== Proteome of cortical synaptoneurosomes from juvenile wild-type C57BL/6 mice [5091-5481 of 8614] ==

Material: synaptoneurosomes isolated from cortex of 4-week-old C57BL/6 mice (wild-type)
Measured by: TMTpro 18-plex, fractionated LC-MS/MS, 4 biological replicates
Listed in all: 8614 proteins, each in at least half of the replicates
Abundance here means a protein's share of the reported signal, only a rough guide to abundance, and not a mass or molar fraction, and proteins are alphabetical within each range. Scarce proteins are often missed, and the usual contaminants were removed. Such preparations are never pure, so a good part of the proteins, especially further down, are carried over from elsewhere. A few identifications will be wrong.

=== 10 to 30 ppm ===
gene	description	annotated_in
1700025G04Rik	Uncharacterized protein C1orf21 homolog	
2310061I04Rik	RIKEN cDNA 2310061I04 gene	
4933434E20Rik	Protein C1orf43 homolog	membrane and Golgi
5730455P16Rik	Protein Njmu-R1	
Abhd17c	Alpha/beta hydrolase domain-containing protein 17C	recycling endosome membrane and cell projection
Abhd5	1-acylglycerol-3-phosphate O-acyltransferase ABHD5	cytoplasm and lipid droplet
Acad12	Acyl-Coenzyme A dehydrogenase family, member 12	
Adarb1	Double-stranded RNA-specific editase 1	nucleus and nucleolus
Adhfe1	Hydroxyacid-oxoacid transhydrogenase, mitochondrial	mitochondrion
Adra2a	Alpha-2A adrenergic receptor	cell membrane
Afg3l1	Mitochondrial inner membrane m-AAA protease component AFG3L1	mitochondrion
Agbl4	Cytosolic carboxypeptidase 6	cytoplasm and cytosol
Aifm2	Ferroptosis suppressor protein 1	lipid droplet and cell membrane
Alkbh6	Probable RNA/DNA demethylase ALKBH6	cytoplasm and nucleus
Amotl1	Angiomotin-like protein 1	cell junction and tight junction
Ankrd33b	Ankyrin repeat domain-containing protein 33B	
Anxa1	Annexin A1	nucleus and cytoplasm
Anxa4	Annexin A4	zymogen granule membrane
Ap4e1	AP-4 complex subunit epsilon-1	Golgi
Apex1	DNA repair nuclease/redox regulator APEX1	nucleus and nucleolus
Arglu1	Arginine and glutamate-rich protein 1	nucleus and chromosome
Arhgef26	Rho guanine nucleotide exchange factor 26	
Arhgef6	Rho guanine nucleotide exchange factor 6	cell projection and lamellipodium
Arih2	E3 ubiquitin-protein ligase ARIH2	nucleus and cytoplasm
Arl6ip1	ADP-ribosylation factor-like protein 6-interacting protein 1	endomembrane system and endoplasmic reticulum
Ascc1	Activating signal cointegrator 1 complex subunit 1	nucleus
Asic2	Acid-sensing ion channel 2	cell membrane
Atp5f1e	ATP synthase F(1) complex subunit epsilon, mitochondrial	mitochondrion
Atpaf2	ATP synthase mitochondrial F1 complex assembly factor 2	mitochondrion
B3gat3	Galactosylgalactosylxylosylprotein 3-beta-glucuronosyltransferase 3	Golgi
B3glct	Beta-1,3-glucosyltransferase	endoplasmic reticulum
Bad	Bcl2-associated agonist of cell death	mitochondrion and cytoplasm
Bag4	BAG family molecular chaperone regulator 4	cytoplasm
Bcar3	Breast cancer anti-estrogen resistance protein 3 homolog	cytoplasm and cell junction
Bloc1s1	Biogenesis of lysosome-related organelles complex 1 subunit 1	mitochondrion and cytoplasm
Bpnt2	Golgi-resident adenosine 3',5'-bisphosphate 3'-phosphatase	Golgi
Bub3	Mitotic checkpoint protein BUB3	nucleus and chromosome
C2cd2	C2 domain-containing protein 2	membrane
Ca14	Carbonic anhydrase 14	membrane
Cables1	CDK5 and ABL1 enzyme substrate 1	nucleus and cytoplasm
Cand2	Cullin-associated NEDD8-dissociated protein 2	nucleus
Casc3	Protein CASC3	cytoplasm and perinuclear region
Cast	Calpastatin	
Castor2	Cytosolic arginine sensor for mTORC1 subunit 2	cytoplasm and cytosol
Ccdc186	Coiled-coil domain-containing protein 186	
Ccdc25	Coiled-coil domain-containing protein 25	cell membrane and endomembrane system
Ccdc28a	Coiled-coil domain containing 28A	
Ccdc43	Coiled-coil domain-containing protein 43	
Ccp110	Centriolar coiled-coil protein of 110 kDa	cytoplasm and cytoskeleton
Ccs	Copper chaperone for superoxide dismutase	cytoplasm
Cd44	CD44 antigen	cell membrane and cell projection
Cdc16	Cell division cycle protein 16 homolog	
Cdc42ep1	Cdc42 effector protein 1	endomembrane system and cytoplasm
Cdk19	Cyclin-dependent kinase 19	cytoplasm and perinuclear region
Cdkn1b	Cyclin-dependent kinase inhibitor 1B	nucleus and cytoplasm
Cdkn2aip	CDKN2A-interacting protein	nucleus and nucleoplasm
Cfap298	Cilia- and flagella-associated protein 298	cytoplasm and cytoskeleton
Chadl	Chondroadherin-like protein	secreted and extracellular space
Chchd2	Coiled-coil-helix-coiled-coil-helix domain-containing protein 2	nucleus and mitochondrion
Chka	Choline kinase alpha	cytoplasm and cytosol
Chrm3	Muscarinic acetylcholine receptor M3	cell membrane and postsynaptic cell membrane
Chrna4	Neuronal acetylcholine receptor subunit alpha-4	synaptic cell membrane and cell membrane
Cirbp	Cold-inducible RNA-binding protein	nucleus and nucleoplasm
Ckm	Creatine kinase M-type	cytoplasm
Clcn2	Chloride channel protein 2	cell membrane and myelin membrane
Clcn7	H(+)/Cl(-) exchange transporter 7	lysosome
Clns1a	Methylosome subunit pICln	cytoplasm and cytosol
Coa3	Cytochrome c oxidase assembly factor 3 homolog, mitochondrial	mitochondrion
Coa6	Cytochrome c oxidase assembly factor 6 homolog	mitochondrion
Coch	Cochlin	secreted and extracellular space
Colgalt1	Procollagen galactosyltransferase 1	endoplasmic reticulum
Copz1	Coatomer subunit zeta-1	cytoplasm and Golgi
Coro6	Coronin-6	
Cpeb4	Cytoplasmic polyadenylation element-binding protein 4	cytoplasm and cell projection
Crppa	D-ribitol-5-phosphate cytidylyltransferase	cytoplasm and cytosol
Cstpp1	Centriolar satellite-associated tubulin polyglutamylase complex regulator 1	cytoplasm and cytoskeleton
Ctcf	Transcriptional repressor CTCF	nucleus and nucleoplasm
Ctsz	Cathepsin Z	lysosome
Ctu2	Cytoplasmic tRNA 2-thiolation protein 2	cytoplasm
Cutc	Copper homeostasis protein cutC homolog	cytoplasm and nucleus
D3Ertd751e	UPF0462 protein C4orf33 homolog	
Dazap1	DAZ-associated protein 1	cytoplasm and nucleus
Dcaf11	DDB1- and CUL4-associated factor 11	
Dchs1	Protocadherin-16	cell membrane
Dcp1a	mRNA-decapping enzyme 1A	cytoplasm and p-body
Ddx24	ATP-dependent RNA helicase DDX24	cytoplasm and nucleus
Ddx3y	ATP-dependent RNA helicase DDX3Y	cytoplasm and nucleus
Dhfr	Dihydrofolate reductase	mitochondrion and cytoplasm
Dhrs13	Dehydrogenase/reductase SDR family member 13	secreted
Dnajc24	DnaJ homolog subfamily C member 24	cytoplasm and cytoskeleton
Dnajc30	DnaJ homolog subfamily C member 30, mitochondrial	mitochondrion
Dock6	Dedicator of cytokinesis protein 6	cytoplasm and perinuclear region
Dpp4	Dipeptidyl peptidase 4	secreted and cell membrane
Dpy19l3	Protein C-mannosyl-transferase DPY19L3	endoplasmic reticulum
Drd1	D(1A) dopamine receptor	cell membrane and endoplasmic reticulum
Dtd2	D-aminoacyl-tRNA deacylase 2	cytoplasm
Dtnb	Dystrobrevin beta	cytoplasm and postsynaptic density
Dus3l	tRNA-dihydrouridine(47) synthase [NAD(P)(+)]-like	
Dut	Deoxyuridine 5'-triphosphate nucleotidohydrolase	nucleus
Dyrk1b	Dual specificity tyrosine-phosphorylation-regulated kinase 1B	nucleus and nucleolus
Ebna1bp2	Probable rRNA-processing protein EBP2	nucleus and nucleolus
Edem3	ER degradation-enhancing alpha-mannosidase-like protein 3	endoplasmic reticulum
Edf1	Endothelial differentiation-related factor 1	cytoplasm and nucleus
Eef1akmt2	EEF1A lysine methyltransferase 2	cytoplasm and nucleus
Eeig1	Early estrogen-induced gene 1 protein	nucleus and cytoplasm
Ehhadh	Peroxisomal bifunctional enzyme	peroxisome
Elavl4	ELAV-like protein 4	cytoplasm and perikaryon
Elp6	Elongator complex protein 6	cytoplasm and nucleus
Emc10	ER membrane protein complex subunit 10	secreted and endoplasmic reticulum
Eng	Endoglin	cell membrane
Entpd5	Ectonucleoside triphosphate diphosphohydrolase 5	endoplasmic reticulum and secreted
Entrep2	Protein ENTREP2	membrane
Ep400	E1A-binding protein p400	nucleus
Epha6	Ephrin type-A receptor 6	membrane
Ercc4	DNA repair endonuclease XPF	nucleus and chromosome
Fam151b	Protein FAM151B	
Fam3c	Protein FAM3C	secreted and cytoplasmic vesicle
Fam98c	Family with sequence similarity 98, member C	
Fbxo45	F-box/SPRY domain-containing protein 1	secreted and postsynaptic cell membrane
Fchsd2	F-BAR and double SH3 domains protein 2	cytoplasm and cell junction
Fgfr3	Fibroblast growth factor receptor 3	cell membrane and cytoplasmic vesicle
Fhit	Bis(5'-adenosyl)-triphosphatase	cytoplasm and nucleus
Fhod3	FH1/FH2 domain-containing protein 3	cytoplasm and cytoskeleton
Fitm2	Acyl-coenzyme A diphosphatase FITM2	endoplasmic reticulum
Flnc	Filamin-C	cytoplasm and membrane
Frs3	Fibroblast growth factor receptor substrate 3	membrane
Ftsj3	pre-rRNA 2'-O-ribose RNA methyltransferase FTSJ3	nucleus and nucleolus
Gabarapl1	Gamma-aminobutyric acid receptor-associated protein-like 1	cytoplasmic vesicle and autophagosome
Gabra5	Gamma-aminobutyric acid receptor subunit alpha-5	postsynaptic cell membrane and cell membrane
Galm	Galactose mutarotase	cytoplasm
Gatc	Glutamyl-tRNA(Gln) amidotransferase subunit C, mitochondrial	mitochondrion
Gc	Vitamin D-binding protein	secreted
Gdpgp1	GDP-D-glucose phosphorylase 1	cytoplasm
Gfra1	GDNF family receptor alpha-1	cell membrane and Golgi
Gjc3	Gap junction gamma-3 protein	cell membrane and cell junction
Gm19410	Predicted gene, 19410	
Gng11	Guanine nucleotide-binding protein G(I)/G(S)/G(O) subunit gamma-11	cell membrane
Gnl3l	Guanine nucleotide-binding protein-like 3-like protein	nucleus and nucleolus
Gpat4	Glycerol-3-phosphate acyltransferase 4	endoplasmic reticulum
Gpatch8	G patch domain-containing protein 8	
Gpr17	Uracil nucleotide/cysteinyl leukotriene receptor	cell membrane
Gprasp2	G-protein coupled receptor-associated sorting protein 2	
Gtf2f2	General transcription factor IIF subunit 2	nucleus
H1-2	Histone H1.2	nucleus and chromosome
Hcls1	Hematopoietic lineage cell-specific protein	mitochondrion
Hcn3	Potassium/sodium hyperpolarization-activated cyclic nucleotide-gated channel 3	cell membrane
Hmgn5	High mobility group nucleosome-binding domain-containing protein 5	nucleus
Ica1l	Islet cell autoantigen 1-like protein	
Ift172	Intraflagellar transport protein 172 homolog	cell projection and cilium
Ift22	Intraflagellar transport protein 22 homolog	cell projection and cilium
Igsf1	Immunoglobulin superfamily member 1	membrane and secreted
Inpp5e	Phosphatidylinositol polyphosphate 5-phosphatase type IV	cytoplasm and cytoskeleton
Insyn2a	Inhibitory synaptic factor 2A	postsynaptic density
Ints10	Integrator complex subunit 10	nucleus
Kctd10	BTB/POZ domain-containing adapter for CUL3-mediated RhoA degradation protein 3	nucleus
Kctd13	BTB/POZ domain-containing adapter for CUL3-mediated RhoA degradation protein 1	nucleus
Kdm1a	Lysine-specific histone demethylase 1A	nucleus and chromosome
Khk	Ketohexokinase	
Kmt2a	Histone-lysine N-methyltransferase 2A	nucleus
Kpna4	Importin subunit alpha-3	cytoplasm and nucleus
Lamp2	Lysosome-associated membrane glycoprotein 2	lysosome and endosome membrane
Lhfpl4	LHFPL tetraspan subfamily member 4 protein	cell projection and dendrite
Lifr	Leukemia inhibitory factor receptor	cell membrane and secreted
Lingo2	Leucine-rich repeat and immunoglobulin-like domain-containing nogo receptor-interacting protein 2	membrane
Lmf2	Lipase maturation factor 2	endoplasmic reticulum
Lmln	Leishmanolysin-like peptidase	cytoplasm and lipid droplet
Lpcat2	Lysophosphatidylcholine acyltransferase 2	endoplasmic reticulum and Golgi
Lpcat3	Lysophospholipid acyltransferase 5	endoplasmic reticulum
Lrch2	Leucine-rich repeat and calponin homology domain-containing protein 2	
Lsm11	U7 snRNA-associated Sm-like protein LSm11	nucleus
Lsm3	U6 snRNA-associated Sm-like protein LSm3	nucleus
Lsm8	U6 snRNA-associated Sm-like protein LSm8	nucleus
Lztr1	Leucine-zipper-like transcriptional regulator 1	endomembrane system and recycling endosome
Macrod1	ADP-ribose glycohydrolase MACROD1	nucleus
Magt1	Dolichyl-diphosphooligosaccharide--protein glycosyltransferase subunit MAGT1	cell membrane and endoplasmic reticulum
Man2a2	Alpha-mannosidase 2x	Golgi
Mbd2	Methyl-CpG-binding domain protein 2	nucleus and chromosome
Mbnl2	Muscleblind-like protein 2	nucleus and cytoplasm
Mcee	Methylmalonyl-CoA epimerase, mitochondrial	mitochondrion
Mgat5	Alpha-1,6-mannosylglycoprotein 6-beta-N-acetylglucosaminyltransferase A	Golgi and perikaryon
Mid1ip1	Mid1-interacting protein 1	nucleus and cytoplasm
Moxd1	DBH-like monooxygenase protein 1	endoplasmic reticulum
Mrc1	Macrophage mannose receptor 1	endosome membrane and cell membrane
Mrm3	rRNA methyltransferase 3, mitochondrial	mitochondrion
Mrpl18	Large ribosomal subunit protein uL18m	mitochondrion
Mrpl55	Large ribosomal subunit protein mL55	mitochondrion
Mrps16	Small ribosomal subunit protein bS16m	mitochondrion
Mrps17	Small ribosomal subunit protein uS17m	mitochondrion
Mrps21	Small ribosomal subunit protein bS21m	mitochondrion
Mrto4	mRNA turnover protein 4 homolog	nucleus and nucleolus
Mtatp6	ATP synthase F(0) complex subunit a	mitochondrion
Mtcl2	Microtubule cross-linking factor 2	secreted and cytoplasm
Mthfd2l	Bifunctional methylenetetrahydrofolate dehydrogenase/cyclohydrolase 2, mitochondrial	mitochondrion
Mtif3	Translation initiation factor IF-3, mitochondrial	mitochondrion
Mtm1	Myotubularin	cytoplasm and cell membrane
Mtrfr	Mitochondrial translation release factor in rescue	mitochondrion
Myo1e	Unconventional myosin-Ie	cytoplasm and cell junction
Myo9b	Unconventional myosin-IXb	cytoplasm and cell cortex
Naa30	N-alpha-acetyltransferase 30	cytoplasm and nucleus
Nalcn	Sodium leak channel NALCN	cell membrane
Nat8f1/Nat8/Nat8b-ps/…	N-acetyltransferase 8F1	membrane
Nckap5l	Nck-associated protein 5-like	cytoplasm and cytoskeleton
Nde1	Nuclear distribution protein nudE homolog 1	cytoplasm and cytoskeleton
Ndufa11	NADH dehydrogenase [ubiquinone] 1 alpha subcomplex subunit 11	mitochondrion
Ndufb1	NADH dehydrogenase [ubiquinone] 1 beta subcomplex subunit 1	mitochondrion
Necap2	Adaptin ear-binding coat-associated protein 2	cytoplasmic vesicle and clathrin-coated vesicle membrane
Nifk	MKI67 FHA domain-interacting nucleolar phosphoprotein	nucleus and nucleolus
Noc2l	Nucleolar complex protein 2 homolog	nucleus and nucleoplasm
Nol6	Nucleolar protein 6	nucleus and nucleolus
Nova1	RNA-binding protein Nova-1	nucleus
Npc1	NPC intracellular cholesterol transporter 1	late endosome membrane and lysosome
Npepl1	Probable aminopeptidase NPEPL1	
Nphp4	Nephrocystin-4	cytoplasm and cytoskeleton
Nsg2	Neuronal vesicle trafficking-associated protein 2	membrane and Golgi
Nudt17	m7GpppN-mRNA hydrolase NUDT17	
Nudt19	Acyl-coenzyme A diphosphatase NUDT19	peroxisome
Nudt2	Bis(5'-nucleosyl)-tetraphosphatase [asymmetrical]	
Osbpl7	Oxysterol-binding protein	
Otulin	Ubiquitin thioesterase otulin	cytoplasm
Otulinl	Inactive ubiquitin thioesterase OTULINL	cytoplasm and endoplasmic reticulum
Pag1	Phosphoprotein associated with glycosphingolipid-enriched microdomains 1	cell membrane
Pald1	Paladin	cytoplasm and cytosol
Pan3	PAN2-PAN3 deadenylation complex subunit Pan3	cytoplasm and p-body
Panx2	Pannexin-2	cell membrane and Golgi
Pard3	Partitioning defective 3 homolog	cytoplasm and endomembrane system
Pard6a	Partitioning defective 6 homolog alpha	cytoplasm and cell membrane
Pcbd2	Pterin-4-alpha-carbinolamine dehydratase 2	
Pcdhga11	Protocadherin gamma A11	
Pcdhga12	Protocadherin gamma A12	
Pcgf2	Polycomb group RING finger protein 2	nucleus
Pcmtd1	Protein-L-isoaspartate O-methyltransferase domain-containing protein 1	cytoplasm and membrane
Pcnp	PEST proteolytic signal-containing nuclear protein	nucleus
Pcp4l1	Purkinje cell protein 4-like protein 1	
Pdcd11	Protein RRP5 homolog	nucleus and nucleolus
Pdcl	Phosducin-like protein	cell projection and cilium
Pde4dip	Myomegalin	cytoplasm and cytoskeleton
Pde8a	High affinity cAMP-specific and IBMX-insensitive 3',5'-cyclic phosphodiesterase 8A	
Pelo	Protein pelota homolog	cytoplasm
Pelp1	Proline-, glutamic acid- and leucine-rich protein 1	nucleus and nucleolus
Pggt1b	Geranylgeranyl transferase type-1 subunit beta	
Phf2	Lysine-specific demethylase PHF2	nucleus and nucleolus
Phf3	PHD finger protein 3	
Phf5a	PHD finger-like domain-containing protein 5A	nucleus
Phkg2	Phosphorylase b kinase gamma catalytic chain, liver/testis isoform	
Phlda3	Pleckstrin homology-like domain family A member 3	cytoplasm and membrane
Pla2g4e	Cytosolic phospholipase A2 epsilon	cytoplasm and cytosol
Plcd3	1-phosphatidylinositol 4,5-bisphosphate phosphodiesterase delta-3	membrane and cytoplasm
Plppr5	Phospholipid phosphatase-related protein type 5	cell membrane
Pltp	Phospholipid transfer protein	secreted and nucleus
Plxdc2	Plexin domain-containing protein 2	membrane
Pnck	Calcium/calmodulin-dependent protein kinase type 1B	cytoplasm and nucleus
Podxl	Podocalyxin	apical cell membrane and cell projection
Polr2e	DNA-directed RNA polymerases I, II, and III subunit RPABC1	nucleus and nucleolus
Polr2g	DNA-directed RNA polymerase II subunit RPB7	nucleus
Ppip5k2	Inositol hexakisphosphate and diphosphoinositol-pentakisphosphate kinase 2	cytoplasm and cytosol
Ppp1r3d	Protein phosphatase 1 regulatory subunit	
Ppp1r8	Nuclear inhibitor of protein phosphatase 1	nucleus
Ppp4r1	Serine/threonine-protein phosphatase 4 regulatory subunit 1	
Prmt7	Protein arginine N-methyltransferase 7	cytoplasm and cytosol
Ptcd1	Pentatricopeptide repeat-containing protein 1, mitochondrial	mitochondrion
Ptpdc1	Protein tyrosine phosphatase domain-containing protein 1	
Ptpmt1	Phosphatidylglycerophosphatase and protein-tyrosine phosphatase 1	mitochondrion
Pts	6-pyruvoyl tetrahydrobiopterin synthase	
Rabif	Guanine nucleotide exchange factor MSS4	
Rabl2	Rab-like protein 2A	
Radil	Ras-associating and dilute domain-containing protein	
Ralgapa2	Ral GTPase-activating protein subunit alpha-2	cytoplasm
Ralgps2	Ras-specific guanine nucleotide-releasing factor RalGPS2	cytoplasm and cell membrane
Ranbp10	Ran-binding protein 10	cytoplasm and nucleus
Rbfa	Putative ribosome-binding factor A, mitochondrial	mitochondrion
Rbm4	RNA-binding protein 4	nucleus and nucleolus
Rbm6	RNA binding motif protein 6	
Rcan1	Calcipressin-1	
Rcc2	Protein RCC2	nucleus and nucleolus
Rcl1	RNA 3'-terminal phosphate cyclase-like protein	nucleus and nucleolus
Rgl1	Ral guanine nucleotide dissociation stimulator-like 1	
Ric8b	Chaperone Ric-8B	cytoplasm and cell cortex
Rims3	Regulating synaptic membrane exocytosis protein 3	synapse
Ripor2	Rho family-interacting cell polarization regulator 2	cytoplasm and cytoskeleton
Rnf126	E3 ubiquitin-protein ligase RNF126	cytoplasm and nucleus
Romo1	Reactive oxygen species modulator 1	mitochondrion
Rps23	Small ribosomal subunit protein uS12	cytoplasm and cytosol
Rps6ka1	Ribosomal protein S6 kinase alpha-1	nucleus and cytoplasm
Rrs1	Ribosome biogenesis regulatory protein homolog	nucleus and nucleolus
S100a16	Protein S100-A16	nucleus and nucleolus
Saraf	Store-operated calcium entry-associated regulatory factor	endoplasmic reticulum
Sbno1	Protein strawberry notch homolog 1	nucleus
Scamp4	Secretory carrier-associated membrane protein 4	membrane
Sec23b	Protein transport protein Sec23B	cytoplasmic vesicle and copii-coated vesicle membrane
Sema4c	Semaphorin-4C	postsynaptic density membrane and cytoplasmic vesicle
Serinc1	Serine incorporator 1	endoplasmic reticulum
Sez6	Seizure protein 6	cell membrane and cell projection
Sf3b5	Splicing factor 3B subunit 5	nucleus
Sin3a	Paired amphipathic helix protein Sin3a	nucleus and nucleolus
Sin3b	Paired amphipathic helix protein Sin3b	nucleus
Sirt3	NAD-dependent protein deacetylase sirtuin-3	mitochondrion and cytoplasm
Slc12a4	Solute carrier family 12 member 4	cell membrane
Slc13a3	Na(+)/dicarboxylate cotransporter 3	cell membrane
Slc16a7	Monocarboxylate transporter 2	cell membrane and cytoplasm
Slc25a16	Solute carrier family 25 member 16	mitochondrion
Slc25a35	Solute carrier family 25 member 35	mitochondrion
Slc27a2	Long-chain fatty acid transport protein 2	endoplasmic reticulum and peroxisome
Slc4a2	Anion exchange protein 2	apical cell membrane and basolateral cell membrane
Smad2	Mothers against decapentaplegic homolog 2	cytoplasm and nucleus
Smad5	Mothers against decapentaplegic homolog 5	cytoplasm and nucleus
Smarce1	SWI/SNF-related matrix-associated actin-dependent regulator of chromatin subfamily E member 1	nucleus
Smim18	Small integral membrane protein 18	
Smndc1	Survival of motor neuron-related-splicing factor 30	nucleus and cajal body
Smpdl3a	Cyclic GMP-AMP phosphodiesterase SMPDL3A	secreted
Smyd3	Histone-lysine N-methyltransferase SMYD3	cytoplasm and nucleus
Snrpc	U1 small nuclear ribonucleoprotein C	nucleus
Snrpf	Small nuclear ribonucleoprotein F	cytoplasm and cytosol
Snu13	NHP2-like protein 1	nucleus and nucleolus
Snx17	Sorting nexin-17	cytoplasm and early endosome
Sorbs3	Vinexin	cell junction and focal adhesion
Sowahc	Ankyrin repeat domain-containing protein SOWAHC	
Spred3	Sprouty-related, EVH1 domain-containing protein 3	cell membrane
Spry2	Protein sprouty homolog 2	cytoplasm and cytoskeleton
Sptlc1	Serine palmitoyltransferase 1	endoplasmic reticulum
Stambpl1	AMSH-like protease	
Stx18	Syntaxin-18	endoplasmic reticulum and Golgi
Stx3	Syntaxin-3	membrane and photoreceptor inner segment
Suco	SUN domain-containing ossification factor	rough endoplasmic reticulum membrane
Supt4h1b/Supt4h1a	Transcription elongation factor SPT4-B	nucleus
Syndig1	Synapse differentiation-inducing gene protein 1	cell membrane and early endosome membrane
Tasor	Protein TASOR	nucleus and chromosome
Tatdn1	Deoxyribonuclease TATDN1	nucleus
Tbc1d8b	TBC1 domain family member 8B	cytoplasm and cytosol
Tbc1d9	TBC1 domain family member 9	
Tdg	G/T mismatch-specific thymine DNA glycosylase	nucleus
Tdrp	Testis development-related protein	nucleus and cytoplasm
Tgs1	Trimethylguanosine synthase	cytoplasm and nucleus
Thbs1	Thrombospondin-1	secreted and cell surface
Thoc6	THO complex subunit 6 homolog	nucleus
Timm22	Mitochondrial import inner membrane translocase subunit Tim22	mitochondrion
Timm8b	Mitochondrial import inner membrane translocase subunit Tim8 B	mitochondrion
Tinagl1	Tubulointerstitial nephritis antigen-like	secreted
Tle4	Transducin-like enhancer protein 4	nucleus
Tm9sf3	Transmembrane 9 superfamily member 3	membrane
Tmco1	Calcium load-activated calcium channel	endoplasmic reticulum and Golgi
Tmed8	Protein TMED8	
Tmeff2	Tomoregulin-2	membrane
Tmem169	Transmembrane protein 169	membrane
Tmem186	Transmembrane protein 186	mitochondrion
Tmem198	Transmembrane protein 198	membrane and cell membrane
Tmem209	Transmembrane protein 209	membrane and nucleus
Tmem222	Transmembrane protein 222	membrane and cell projection
Tmem245	Transmembrane protein 245	membrane
Tmem266	Transmembrane protein 266	cell projection and dendrite
Tmem63c	Osmosensitive cation channel TMEM63C	endoplasmic reticulum and cell membrane
Tmub1	Transmembrane and ubiquitin-like domain-containing protein 1	membrane and postsynaptic cell membrane
Tnip1	TNFAIP3-interacting protein 1	cytoplasm and nucleus
Triap1	TP53-regulated inhibitor of apoptosis 1	mitochondrion
Trim25	E3 ubiquitin/ISG15 ligase TRIM25	cytoplasm and stress granule
Trim33	E3 ubiquitin-protein ligase TRIM33	nucleus
Trim36	E3 ubiquitin-protein ligase Trim36	cytoplasm and cytoplasmic vesicle
Trip4	Activating signal cointegrator 1	nucleus and cytoplasm
Trub1	Pseudouridylate synthase TRUB1	nucleus and cytoplasm
Tspan9	Tetraspanin-9	membrane
Ttc8	Tetratricopeptide repeat protein 8	cytoplasm and cytoskeleton
Ttc9b	Tetratricopeptide repeat protein 9B	
Ttyh2	Protein tweety homolog 2	cell membrane
Tubb6	Tubulin beta-6 chain	cytoplasm and cytoskeleton
Tubgcp4	Gamma-tubulin complex component 4	cytoplasm and cytoskeleton
Tusc2	Tumor suppressor candidate 2	
Txnl4a	Thioredoxin-like protein 4A	nucleus
Ublcp1	Ubiquitin-like domain-containing CTD phosphatase 1	nucleus
Uck1	Uridine-cytidine kinase 1	
Unc119b	Protein unc-119 homolog B	cell projection and cilium
Unc45a	Protein unc-45 homolog A	cytoplasm and perinuclear region
Urgcp	Up-regulator of cell proliferation	cytoplasm and nucleus
Vip	VIP peptides	secreted
Vkorc1l1	Vitamin K epoxide reductase complex subunit 1-like protein 1	endoplasmic reticulum
Vma12	Vacuolar ATPase assembly protein VMA12	cytoplasmic vesicle and copi-coated vesicle membrane
Vma21	Vacuolar ATPase assembly integral membrane protein Vma21	endoplasmic reticulum and cytoplasmic vesicle
Vmp1	Vacuole membrane protein 1	endoplasmic reticulum and cell membrane
Washc3	WASH complex subunit 3	early endosome
Wdr17	WD repeat domain 17	
Wdtc1	WD and tetratricopeptide repeats protein 1	
Xab2	Pre-mRNA-splicing factor SYF1	nucleus
Xiap	E3 ubiquitin-protein ligase XIAP	cytoplasm and nucleus
Xkr6	XK-related protein 6	cell membrane
Yod1	Ubiquitin thioesterase OTU1	cytoplasm
Zc3h11a	Zinc finger CCCH domain-containing protein 11A	nucleus
Zc3h13	Zinc finger CCCH domain-containing protein 13	nucleus and nucleoplasm
Zc3h6	Zinc finger CCCH domain-containing protein 6	
Zcchc17	Zinc finger CCHC domain-containing protein 17	nucleus and nucleolus
Zfyve27	Protrudin	recycling endosome membrane and endoplasmic reticulum
Zfyve9	Zinc finger FYVE domain-containing protein	
Zmym4	Zinc finger MYM-type protein 4	
Znrd2	Protein ZNRD2	cytoplasm